Arabidopsis thaliana Protein MAK16 homolog (At1g23280) [AT1G23280]

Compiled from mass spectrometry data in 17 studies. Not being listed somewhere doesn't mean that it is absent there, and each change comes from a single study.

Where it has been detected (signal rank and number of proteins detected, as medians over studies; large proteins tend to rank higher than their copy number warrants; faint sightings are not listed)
mature pollen  #960 of 3700 (1 study)
cultured cells  #2300 of 4700 (2 studies, 1200 to 3400)
seedling  #2700 of 5600 (2 studies, 2700 to 2800)
root  #2900 of 6400 (2 studies, 2000 to 3900)
cell suspension culture  #2600 of 4800 (1 study)
whole plant  #4700 of 8500 (2 studies, 3400 to 6100)
seed  #4800 of 7800 (1 study)

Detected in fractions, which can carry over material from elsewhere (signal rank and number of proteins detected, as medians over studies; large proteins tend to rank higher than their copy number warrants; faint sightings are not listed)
root, plasma membrane  #1200 of 4800 (1 study)

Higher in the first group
Arabidopsis thaliana suspension cell cultures | phosphate vs phosphate-starved | 3.3x (n=4)
Arabidopsis thaliana suspension cell cultures | phosphite vs phosphate-starved | 2.3x (n=4)
leaves of mature rosette of Arabidopsis thaliana | ciaf1-1 mutant vs wild type Col-0 | 1.4x (n=2)
seeds of Arabidopsis thaliana accession Col-0 | imbibed (48 h) vs after-ripened seeds, monosomal fraction | 6.4x (n=3)
seeds of Arabidopsis thaliana accession Cvi-0 | imbibed (48 h) vs after-ripened seeds, monosomal fraction | 2.7x (n=3)

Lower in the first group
seeds of Arabidopsis thaliana accession Cvi-0 vs seeds of Arabidopsis thaliana accession Col-0 | Cvi-0 vs Col-0, imbibed seeds, monosomal fraction | 5.6x (n=3)
seeds of Arabidopsis thaliana accession Cvi-0 vs seeds of Arabidopsis thaliana accession Col-0 | Cvi-0 vs Col-0, imbibed seeds, polysomal fraction | 2.4x (n=3)
Arabidopsis thaliana Col-0 plants | nitrogen starvation vs control with nitrogen | 1.7x (n=4)
Arabidopsis thaliana plants | nitrogen starvation vs control with nitrogen, in atg5 knockout | 1.7x (n=4)
Arabidopsis thaliana plants | nitrogen starvation vs control with nitrogen, in atg7 knockout | 2.1x (n=4)
Arabidopsis thaliana plants | nitrogen starvation vs control with nitrogen, in atg8 nine-gene mutant | 1.5x (n=4)

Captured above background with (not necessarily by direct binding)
anti-GFP pull-downs from nuclear extracts of induced inflorescences of Arabidopsis thaliana pSPL:SPL-GFP pAP1:AP1-GR ap1 cal plants at 9 days after induction vs nuclear extracts of induced inflorescences of Arabidopsis thaliana pSPL:SPL-GFP pAP1:AP1-GR ap1 cal plants at 9 days after induction | SPL-GFP anti-GFP pull-down vs input | 9.2x (n=4)
anti-FLAG immunoprecipitates from crosslinked nuclei of Arabidopsis thaliana seedlings | VRN1-FLAG line #37 IP vs IP in wild type without the transgene | 10x (n=2)
streptavidin pull-downs from 7-day-old Arabidopsis thaliana seedlings expressing TurboID-Venus-ROP6 vs streptavidin pull-downs from 7-day-old Arabidopsis thaliana seedlings expressing TurboID-YFP | TurboID-ROP6 pull-down vs TurboID-YFP alone, both IAA-treated | 2.8x (n=3)